Title: Cis-aconitate decarboxylase (ACOD1) in Homo sapiens

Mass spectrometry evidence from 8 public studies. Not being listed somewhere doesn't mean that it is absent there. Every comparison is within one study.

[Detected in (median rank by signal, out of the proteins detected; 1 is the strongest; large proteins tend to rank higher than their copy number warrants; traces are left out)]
* monocyte-derived macrophages [no. 1400 of 4300 (3 studies, 990 to 2300)]
* iPSC-derived macrophages [no. 1700 of 5300 (1 study)]

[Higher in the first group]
* human iPSC-derived macrophages (KOLF2 line) differentiated in culture | LPS (6 h) vs unstimulated | 17-fold (n=3)
* human iPSC-derived macrophages (KOLF2 line) differentiated in culture | LPS (24 h) vs unstimulated | 7.8-fold (n=3)
* human monocyte-derived dendritic cells differentiated in culture from blood monocytes | LPS (4 h) vs untreated | quantified only in LPS 4 h (n=5)
* PMA-differentiated human THP-1 macrophages | heat-inactivated MVA (12 h) vs mock-infected (12 h) | 68-fold (n=2)
* PMA-differentiated human THP-1 macrophages | LPS + IFNγ (48 h) vs PBS control | 23-fold (n=4)

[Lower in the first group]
* primary human monocyte-derived macrophages differentiated in vitro from blood CD14+ monocytes | M2a (M-CSF, then IL-4 and IL-13) vs M1 (GM-CSF, then LPS and IFN-γ) | quantified only in M1 (n=4)
* primary human monocyte-derived macrophages differentiated in vitro from blood CD14+ monocytes | M2c (M-CSF, then IL-10) vs M1 (GM-CSF, then LPS and IFN-γ) | quantified only in M1 (n=4)
* human monocyte-derived M1 macrophages (M-CSF differentiated, then LPS and IFN-γ for 2 days) | extracellular ORF8 (48 h) vs mock | 1.6-fold (n=3)